== Proteome of acetate-tolerized Pseudomonas putida isolate 5G grown on glucose (rows 1–374 of 1874) ==

Isolate 5G is one of several clones selected for growth on acetate with inhibitory isoprenol, starting from a Pseudomonas putida KT2440 strain that lacks its isoprenol degradation genes (PP_2675, PP_2676) and carries a mutator allele to raise mutation rates. It was grown in M9 minimal medium with glucose as the sole carbon source and analysed by label-free whole-cell proteomics.

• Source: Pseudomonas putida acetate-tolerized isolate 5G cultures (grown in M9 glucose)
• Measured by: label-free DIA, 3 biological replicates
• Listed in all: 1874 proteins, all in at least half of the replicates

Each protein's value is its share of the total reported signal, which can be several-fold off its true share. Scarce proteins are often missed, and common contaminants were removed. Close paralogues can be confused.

Elongation factor Tu-B (tufB): 3.2%; Elongation factor G 1 (fusA): 1.4%; Chaperonin GroEL (groEL): 1.1%; 30S ribosomal protein S1 (rpsA): 1.1%; ATP synthase subunit alpha (atpA): 0.98%; ATP synthase subunit beta (atpD): 0.98%; DNA-directed RNA polymerase subunit beta' (rpoC): 0.97%; DNA-directed RNA polymerase subunit beta (rpoB): 0.88%; Elongation factor Ts (tsf): 0.83%; Large ribosomal subunit protein uL1 (rplA): 0.82%; Chaperone protein DnaK (dnaK): 0.77%; Large ribosomal subunit protein uL5 (rplE): 0.76%; Large ribosomal subunit protein uL2 (rplB): 0.7%; Large ribosomal subunit protein uL3 (rplC): 0.69%; Antioxidant, AhpC/Tsa family (PP_1084): 0.69%; Isocitrate dehydrogenase, NADP-dependent, monomeric-type (PP_4012): 0.67%; Pyruvate dehydrogenase E1 component (aceE): 0.63%.
Small ribosomal subunit protein uS4 (rpsD): 0.61%; Succinate--CoA ligase [ADP-forming] subunit beta (sucC): 0.61%; Small ribosomal subunit protein uS2 (rpsB): 0.61%; Large ribosomal subunit protein bL9 (rplI): 0.56%; Small ribosomal subunit protein uS7 (rpsG): 0.56%; Small ribosomal subunit protein uS8 (rpsH): 0.55%; Oxaloacetate decarboxylase, alpha subunit (oadA): 0.54%; Glutamate synthase, large subunit (gltB): 0.53%; Aconitate hydratase B (acnB): 0.52%; Arginine deiminase (arcA): 0.52%; Small ribosomal subunit protein uS10 (rpsJ): 0.51%; Carbamoyl phosphate synthase large chain (carB): 0.5%; Large ribosomal subunit protein uL10 (rplJ): 0.49%; Trigger factor (tig): 0.48%; 2-oxoglutarate dehydrogenase, E1 component (kgdA): 0.48%; Dihydrolipoyl dehydrogenase (lpdG): 0.48%; Ketol-acid reductoisomerase (NADP(+)) (ilvC): 0.48%.
Dihydrolipoyllysine-residue succinyltransferase component of 2-oxoglutarate dehydrogenase complex (kgdB): 0.46%; Chaperone protein HtpG (htpG): 0.45%; Small ribosomal subunit protein uS3 (rpsC): 0.45%; DNA-directed RNA polymerase subunit alpha (rpoA): 0.44%; Phosphoribosylformylglycinamidine synthase (purL): 0.43%; Polyribonucleotide nucleotidyltransferase (pnp): 0.43%; Large ribosomal subunit protein bL25 (rplY): 0.42%; Glutamine synthetase (glnA): 0.42%; Malic enzyme (maeB): 0.42%; Large ribosomal subunit protein uL16 (rplP): 0.4%; Succinyl-CoA ligase (sucD): 0.4%; Small ribosomal subunit protein uS9 (rpsI): 0.39%; Sugar ABC transporter, periplasmic sugar-binding protein (PP_1015): 0.39%; Glyceraldehyde-3-phosphate dehydrogenase (gap-2): 0.38%; Outer membrane protein OprF (oprF): 0.38%; Large ribosomal subunit protein uL4 (rplD): 0.37%; Large ribosomal subunit protein uL15 (rplO): 0.37%.
Small ribosomal subunit protein uS5 (rpsE): 0.37%; Agglutination protein (tolC): 0.36%; Acetyl-CoA carboxylase, biotin carboxylase (accC-2): 0.36%; Large ribosomal subunit protein bL19 (rplS): 0.35%; Large ribosomal subunit protein uL11 (rplK): 0.35%; Argininosuccinate synthase (argG): 0.35%; Ribonucleoside-diphosphate reductase (nrdA): 0.34%; Glyceraldehyde-3-phosphate dehydrogenase (gap-1): 0.34%; Large ribosomal subunit protein uL13 (rplM): 0.33%; Phosphoenolpyruvate synthase (ppsA): 0.33%; Large ribosomal subunit protein bL21 (rplU): 0.33%; Ribonuclease E (rne): 0.31%; 2-dehydro-3-deoxyphosphogluconate aldolase/4-hydroxy-2-oxoglutarate aldolase (eda): 0.3%; Small ribosomal subunit protein uS11 (rpsK): 0.3%; Large ribosomal subunit protein uL6 (rplF): 0.3%; Translation initiation factor IF-2 (infB): 0.29%; ATP-dependent RNA helicase RhlE (rhlE): 0.29%.
Aspartate--tRNA(Asp/Asn) ligase (aspS): 0.29%; Small ribosomal subunit protein bS6 (rpsF): 0.29%; 6-phosphogluconolactonase (pgl): 0.28%; Aromatic-amino-acid aminotransferase (tyrB-1): 0.28%; Large ribosomal subunit protein bL12 (rplL): 0.28%; Valine--tRNA ligase (valS): 0.28%; Large ribosomal subunit protein uL14 (rplN): 0.27%; Transcription termination/antitermination protein NusA (nusA): 0.26%; Sulphite reductase hemoprotein, beta subunit (cysI): 0.26%; Ornithine carbamoyltransferase, catabolic (arcB): 0.26%; ATP-dependent RNA helicase DeaD (deaD): 0.26%; Porin B (oprB-1): 0.26%; GTP-binding protein TypA/BipA (PP_5044): 0.25%; Chaperone protein ClpB (clpB): 0.25%; Acetyltransferase component of pyruvate dehydrogenase complex (aceF): 0.25%; Citrate synthase (gltA): 0.25%; 6-phosphogluconate dehydratase (edd): 0.25%.
Serine hydroxymethyltransferase 2 (glyA2): 0.25%; ATP synthase subunit b (atpF): 0.25%; Large ribosomal subunit protein uL24 (rplX): 0.24%; Chaperone-associated ATPase, putative (PP_3095): 0.24%; Adenylosuccinate lyase (purB): 0.24%; Small ribosomal subunit protein uS19 (rpsS): 0.24%; Succinate dehydrogenase flavoprotein subunit (sdhA): 0.24%; Tryptophan synthase beta chain (trpB): 0.24%; Large ribosomal subunit protein uL22 (rplV): 0.24%; Peptidoglycan-associated lipoprotein (pal): 0.24%; Pyruvate kinase (pykA): 0.23%; Lysine--tRNA ligase (lysS): 0.23%; D-3-phosphoglycerate dehydrogenase (serA): 0.23%; Aspartate kinase (PP_4473): 0.22%; Fumarate hydratase, class I (PP_0897): 0.22%; Leucine--tRNA ligase (leuS): 0.22%; Small ribosomal subunit protein bS21 (rpsU): 0.22%.
Enolase (eno): 0.22%; GMP synthase [glutamine-hydrolyzing] (guaA): 0.22%; 2-ketogluconate 6-phosphate reductase (kguD): 0.22%; Small ribosomal subunit protein uS17 (rpsQ): 0.22%; Outer membrane lipoprotein OprI (oprI): 0.22%; Glycosyl transferase, putative (PP_1786): 0.22%; 2-isopropylmalate synthase (leuA): 0.22%; Dihydroxy-acid dehydratase (ilvD): 0.21%; Acetolactate synthase (ilvB): 0.21%; 3-isopropylmalate dehydrogenase (leuB): 0.21%; S-adenosylmethionine synthase (metK): 0.21%; Imelysin-like domain-containing protein (PP_0913): 0.21%; Catalase-peroxidase (katG): 0.21%; Large ribosomal subunit protein bL20 (rplT): 0.2%; Small ribosomal subunit protein bS16 (rpsP): 0.2%; Sulfate adenylyltransferase subunit 1 (cysNC): 0.2%; Bifunctional purine biosynthesis protein PurH (purH): 0.2%.
Sugar ABC transporter, ATP-binding subunit (PP_1018): 0.2%; Nucleoside diphosphate kinase (ndk): 0.2%; ImcF-like family protein (PP_3091): 0.19%; Large ribosomal subunit protein uL23 (rplW): 0.19%; Transcription termination factor Rho (rho): 0.19%; Glutarate-semialdehyde dehydrogenase (davD): 0.19%; GDP-mannose 4,6-dehydratase (gmd): 0.19%; Alanine--tRNA ligase (alaS): 0.19%; Ferredoxin--NADP reductase (fpr): 0.19%; Small ribosomal subunit protein uS13 (rpsM): 0.19%; Glucose-6-phosphate 1-dehydrogenase (zwf-1): 0.19%; Ribose-phosphate pyrophosphokinase (prs): 0.19%; Electron transfer flavoprotein, beta subunit (PP_4202): 0.18%; Adenylosuccinate synthetase (purA): 0.18%; ATP synthase gamma chain (atpG): 0.18%; Saccharopine dehydrogenase (PP_2928): 0.18%; CTP synthase (pyrG): 0.18%.
DNA-binding protein HU-beta (hupB): 0.18%; Uricase/urate oxidase (PP_3099): 0.18%; Isoleucine--tRNA ligase (ileS): 0.17%; ABC transporter, ATP-binding protein (PP_0674): 0.17%; Phenylalanine--tRNA ligase beta subunit (pheT): 0.17%; Phosphomethylpyrimidine synthase (thiC): 0.17%; DNA gyrase subunit A (gyrA): 0.17%; Alkyl hydroperoxide reductase, C subunit (ahpC): 0.17%; Large ribosomal subunit protein bL27 (rpmA): 0.17%; Electron transfer flavoprotein, alpha subunit (PP_4201): 0.16%; NADH-quinone oxidoreductase subunit G (nuoG): 0.16%; Elongation factor Tu-A (tufA): 0.16%; Alcohol dehydrogenase, zinc-containing (PP_3839): 0.16%; Fructose-1,6-bisphosphate aldolase (fda): 0.16%; Protein translocase subunit SecA (secA): 0.16%; 3-isopropylmalate dehydratase large subunit (leuC): 0.16%; Small ribosomal subunit protein uS12 (rpsL): 0.16%.
Isocitrate dehydrogenase (icd): 0.16%; Methylmalonate semialdehyde dehydrogenase (mmsA-2): 0.16%; Glutamate synthase, small subunit (gltD): 0.16%; Adenylate kinase (adk): 0.16%; Co-chaperonin GroES (groES): 0.15%; Large ribosomal subunit protein uL29 (rpmC): 0.15%; Acyl carrier protein (acpP): 0.15%; Large ribosomal subunit protein bL28 (rpmB): 0.15%; Lon protease (lon-2): 0.15%; Epimerase KguE, putative (PP_3379): 0.15%; Large ribosomal subunit protein uL18 (rplR): 0.15%; UDP-N-acetylglucosamine 1-carboxyvinyltransferase (murA): 0.15%; Cysteine desulfurase IscS (iscS): 0.15%; Translation initiation factor IF-3 (infC): 0.15%; ATP-dependent Clp protease ATP-binding subunit ClpX (clpX): 0.15%; Methionine--tRNA ligase (metG): 0.15%; 5-aminovalerate aminotransferase DavT (davT): 0.15%.
Protein OrfX2/OrfX3/P47 domain-containing protein (PP_2006): 0.14%; Aldehyde dehydrogenase family protein (PP_0545): 0.14%; Proline--tRNA ligase (proS): 0.14%; Protein kinase (PP_0397): 0.14%; NAD-specific glutamate dehydrogenase (PP_2080): 0.14%; Elongation factor P (efp): 0.14%; Large ribosomal subunit protein bL17 (rplQ): 0.14%; Superoxide dismutase [Fe] (sodB): 0.14%; Peptidyl-prolyl cis-trans isomerase (ppiB): 0.14%; Acetyl-CoA carboxylase, biotin carboxylase (accC-1): 0.14%; NADH-quinone oxidoreductase subunit C/D (nuoC): 0.14%; Inosine-5'-monophosphate dehydrogenase (guaB): 0.14%; Glutamate synthase, small subunit, putative (PP_4037): 0.14%; Small ribosomal subunit protein bS20 (rpsT): 0.14%; Transketolase (tktA): 0.14%; Phosphoglycerate kinase (pgk): 0.14%; Glycine--tRNA ligase beta subunit (glyS): 0.14%.
Cell division protein FtsZ (ftsZ): 0.14%; Cold-shock domain family protein (PP_1099): 0.13%; Threonine synthase (thrC): 0.13%; DNA gyrase subunit B (gyrB): 0.13%; Putrescine ABC transporter, periplasmic putrescine-binding protein (potF-2): 0.13%; ATP-dependent protease ATPase subunit HslU (hslU): 0.13%; Porin D (oprD): 0.13%; Branched-chain-amino-acid aminotransferase (ilvE): 0.13%; Aminopeptidase N (pepN): 0.13%; Carbonic anhydrase (cynT): 0.13%; Decarboxylase family protein (PP_3662): 0.13%; Histidinol dehydrogenase (hisD): 0.13%; N-carbamoyl-beta-alanine amidohydrolase, putative (PP_4034): 0.12%; Transcriptional regulator MvaT, P16 subunit (PP_1366): 0.12%; Carbamoyl phosphate synthase small chain (carA): 0.12%; DNA-binding protein HU, form N (hupN): 0.12%; Oligopeptidase A (prlC): 0.12%.
Argininosuccinate lyase (argH): 0.12%; Extragenic suppressor protein SuhB (suhB): 0.12%; 3-isopropylmalate dehydratase small subunit (leuD): 0.12%; ATP-dependent zinc metalloprotease FtsH (ftsH): 0.12%; Cell division protein ftsA (ftsA): 0.12%; Small ribosomal subunit protein uS14 (rpsN): 0.12%; Rod shape-determining protein MreB (mreB): 0.12%; RNA polymerase sigma factor RpoD (rpoD): 0.12%; Arginine--tRNA ligase (argS): 0.12%; 3-oxoacyl-(Acyl-carrier-protein) synthase I (fabB): 0.12%; Gluconokinase (gnuK): 0.12%; Amino acid ABC transporter, periplasmic amino acid-binding protein (PP_1071): 0.12%; Acetolactate synthase, catabolic, putative (PP_1157): 0.12%; Phosphoribosylformylglycinamidine cyclo-ligase (purM): 0.11%; Enoyl-[acyl-carrier-protein] reductase [NADH] (fabV): 0.11%; Outer membrane protein OprE3 (oprQ): 0.11%; Tail-specific protease prc (prc): 0.11%.
Small ribosomal subunit protein bS18 (rpsR): 0.11%; Threonine--tRNA ligase (thrS): 0.11%; Ribosome-recycling factor (frr): 0.11%; Glucose-6-phosphate isomerase 2 (pgi2): 0.11%; 2,3-bisphosphoglycerate-independent phosphoglycerate mutase (gpmI): 0.11%; DUF1329 domain-containing protein (PP_0766): 0.11%; RNA polymerase-associated protein RapA (rapA): 0.11%; Lipoprotein, putative (PP_1325): 0.11%; Branched-chain amino acid ABC transporter, periplasmic amino acid-binding protein (braC): 0.11%; Amidophosphoribosyltransferase (purF): 0.11%; Aromatic-amino-acid aminotransferase (tyrB-2): 0.11%; Protein translocase subunit SecD (secD): 0.11%; Tryptophan synthase alpha chain (trpA): 0.11%; Aspartate-semialdehyde dehydrogenase (asd): 0.1%; Beta sliding clamp (dnaN): 0.1%; Porin E (oprE): 0.1%; D-alanyl-D-alanine carboxypeptidase (dacA): 0.1%.
Lipoprotein, putative (PP_1238): 0.1%; Sarcosine oxidase, putative (PP_3775): 0.1%; 2,3,4,5-tetrahydropyridine-2,6-dicarboxylate N-succinyltransferase (dapD): 0.1%; Tol-Pal system protein TolB (tolB): 0.1%; Probable efflux pump membrane transporter TtgB (ttgB): 0.1%; Dihydroorotate dehydrogenase family protein (PP_4038): 0.099%; Pyrroline-5-carboxylate reductase (proC-1): 0.099%; 4-hydroxy-tetrahydrodipicolinate reductase (dapB): 0.099%; 6,7-dimethyl-8-ribityllumazine synthase (ribH): 0.098%; Outer membrane protein assembly factor BamA (bamA): 0.098%; DNA topoisomerase 1 (topA): 0.098%; Glutamate--tRNA ligase (gltX): 0.098%; Aldolase/synthase, putative (PP_1791): 0.097%; LysM domain protein (PP_0258): 0.097%; Cytochrome o ubiquinol oxidase, subunit II (cyoA): 0.096%; Succinate dehydrogenase, iron-sulfur protein (sdhB): 0.096%; Xenobiotic reductase, putative (PP_1478): 0.096%.
Recombination-associated protein RdgC (rdgC): 0.094%; Serine--tRNA ligase (serS): 0.094%; Homoserine dehydrogenase (hom): 0.093%; Probable malate:quinone oxidoreductase 1 (mqo1): 0.092%; Conserved domain protein (PP_3784): 0.092%; Ornithine decarboxylase, putative (PP_0864): 0.091%; Universal stress protein family (PP_2648): 0.091%; Peptidylprolyl isomerase (PP_2304): 0.091%; Dehydrogenase subunit, putative (PP_1661): 0.09%; Mannosyltransferase, putative (PP_1780): 0.09%; 3-phosphoshikimate 1-carboxyvinyltransferase (PP_1770): 0.089%; Heavy metal translocating P-type ATPase (PP_0586): 0.089%; Formate-dependent phosphoribosylglycinamide formyltransferase (purT): 0.089%; Acetyl-coenzyme A carboxylase carboxyl transferase subunit beta (accD): 0.088%; Probable cytosol aminopeptidase (pepA): 0.088%; 3-oxoacyl-(Acyl-carrier-protein) reductase (fabG): 0.087%; Outer membrane protein assembly factor BamB (bamB): 0.087%.
Thioredoxin (trx-2): 0.087%; Glyceraldehyde-3-phosphate dehydrogenase, putative (PP_3443): 0.086%; Type VI secretion system effector, Hcp1 family (PP_3089): 0.086%; Phosphoribosylaminoimidazole-succinocarboxamide synthase (purC): 0.086%; Glutamyl-tRNA(Gln) amidotransferase subunit A (gatA): 0.085%; DNA-binding stress protein, putative (PP_1210): 0.085%; 1-(5-phosphoribosyl)-5-[(5-phosphoribosylamino)methylideneamino] imidazole-4-carboxamide isomerase (hisA): 0.084%; ATP-dependent protease, putative (PP_0680): 0.084%; Phosphoribosylamine--glycine ligase (purD): 0.084%; Glutamine--tRNA ligase (glnS): 0.083%; dTDP-glucose 4,6-dehydratase (rmlB): 0.083%; Glutamate dehydrogenase (gdhA): 0.083%; 2-ketogluconate kinase (kguK): 0.082%; ATP-dependent Clp protease, ATP-binding subunit ClpA (clpA): 0.082%; Ribonuclease R (vacB): 0.082%; Dihydroorotase (pyrC): 0.081%; Acetolactate synthase, small subunit (ilvN): 0.08%.
Histidine--tRNA ligase (hisS): 0.079%; Cold shock protein CspA (cspA-2): 0.079%; S1 RNA binding domain protein (PP_0245): 0.078%; Dihydrodipicolinate synthase, putative (PP_2036): 0.078%; 3-hydroxyisobutyrate dehydrogenase (mmsB): 0.078%; Aminotransferase, class I (PP_0817): 0.078%; D-2-hydroxyglutarate dehydrogenase (ydiJ): 0.077%; UDP-3-O-acyl-N-acetylglucosamine deacetylase (lpxC): 0.077%; Anthranilate synthase, component I (trpE): 0.077%; Acetylornithine aminotransferase (argD): 0.077%; Phosphoglucomutase, alpha-D-glucose phosphate-specific (PP_3578): 0.076%; Site-determining protein (minD): 0.076%; Phosphoserine phosphatase (serB): 0.076%; Transcriptional regulator FleQ (fleQ): 0.076%; AsmA domain-containing protein (PP_0287): 0.076%; Carbamate kinase (arcC): 0.076%; Phospho-2-dehydro-3-deoxyheptonate aldolase (aroF-1): 0.076%.
Glucose-1-phosphate thymidylyltransferase (rmlA): 0.076%; Glutamate-1-semialdehyde 2,1-aminomutase (hemL): 0.076%; NADH dehydrogenase I, F subunit (nuoF): 0.075%; Octylprenyl diphosphate synthase (ispB): 0.075%; Tyrosine--tRNA ligase (tyrS): 0.075%; ATP phosphoribosyltransferase (hisG): 0.075%; 4-hydroxy-3-methylbut-2-en-1-yl diphosphate synthase (flavodoxin) (ispG): 0.073%; Acetyl-coenzyme A synthetase 1 (acsA1): 0.073%; Histidinol-phosphate aminotransferase (hisC): 0.073%; Aconitate hydratase, putative (PP_2336): 0.073%; Outer membrane ferripyoverdine receptor (fpvA): 0.073%; Tryptophan--tRNA ligase (trpS): 0.073%; Acetyl-coenzyme A carboxylase carboxyl transferase subunit alpha (accA): 0.073%; Mannose-6-phosphate isomerase/mannose-1-phosphate guanylyltransferase (PP_1776): 0.073%; Large ribosomal subunit protein bL33 (rpmG): 0.073%; Endoribonuclease (PP_5303): 0.072%; Phenylalanine--tRNA ligase alpha subunit (pheS): 0.072%.
Chaperone protein HscA homolog (hscA): 0.072%; Protein translocase subunit SecY (secY): 0.071%; Uracil phosphoribosyltransferase (upp): 0.071%; RNA polymerase-binding transcription factor DksA (dksA): 0.071%; Isocitrate lyase (aceA): 0.071%; Thioredoxin reductase (trxB): 0.07%; Ribonucleoside-diphosphate reductase subunit beta (nrdB): 0.069%; LPS-assembly lipoprotein LptE (lptE): 0.069%; Inorganic pyrophosphatase (ppa): 0.069%; Sulfate adenylyltransferase subunit 2 (cysD): 0.069%; Dipeptide ABC transporter, periplasmic peptide-binding protein (PP_0885): 0.069%; ABC transporter, ATP-binding protein (PP_2131): 0.069%; Aldose-ketose isomerase (PP_1014): 0.069%; ATP phosphoribosyltransferase regulatory subunit (hisZ): 0.069%; Probable thiol peroxidase (tpx): 0.068%; Chaperone SurA (surA): 0.068%; Electron transfer flavoprotein-ubiquinone oxidoreductase, putative (PP_4203): 0.068%.
Fructose-1,6-bisphosphatase class 1 (fbp): 0.068%; UPF0312 protein PP_4981 (PP_4981): 0.068%; 4-hydroxy-tetrahydrodipicolinate synthase (dapA): 0.068%; Aspartate carbamoyltransferase catalytic subunit (pyrB): 0.067%; Polyphosphate kinase (ppk): 0.067%; Cysteine--tRNA ligase (cysS): 0.067%; Aminoglycoside phosphotransferase domain-containing protein (PP_4684): 0.067%; Carbamoyltransferase, NodU family (PP_4944): 0.067%; Ribosome-binding ATPase YchF (ychF): 0.067%; 5-methyltetrahydrofolate--homocysteine methyltransferase (metH): 0.067%; NADH-quinone oxidoreductase subunit B (nuoB): 0.067%; Protein-export protein SecB (secB): 0.066%; Transcription termination/antitermination protein NusG (nusG): 0.066%; 3-oxoacyl-[acyl-carrier-protein] synthase 2 (fabF): 0.066%; Bifunctional protein FolD 2 (folD2): 0.066%; Phosphopantetheine adenylyltransferase (coaD): 0.066%; ATP synthase subunit delta (atpH): 0.066%.
Elongation factor 4 (lepA): 0.066%; Gluconate transporter (gntP): 0.066%; Polyhydroxyalkanoate granule-associated protein GA2 (PP_5007): 0.065%; Cysteine ABC transporter, periplasmic cysteine-binding protein, putative (PP_0227): 0.065%; Phosphoserine aminotransferase (serC): 0.065%; HflK protein (hflK): 0.065%; Nitrogen regulatory protein P-II (PP_5234): 0.065%; Methylenetetrahydrofolate reductase (metF): 0.064%; Cold-shock domain family protein (PP_0985): 0.064%; PmbA protein (pmbA): 0.063%; Protein HflC (hflC): 0.063%; Bifunctional protein GlmU (glmU): 0.063%; Protein RecA (recA): 0.063%; Basic amino acid ABC transporter, periplasmic basic amino acid-binding protein (PP_4486): 0.062%; Chaperone protein DnaJ (dnaJ): 0.062%; Gluconate dehydrogenase, putative (PP_3383): 0.062%; UDP-N-acetylmuramoyl-L-alanyl-D-glutamate--2,6-diaminopimelate ligase (murE): 0.062%.

Translation and folding machinery dominate, with ATP synthase subunits and TCA cycle enzymes also among the most abundant proteins. The periplasmic sugar-binding protein PP_1015, involved in glucose uptake, is among the more abundant proteins.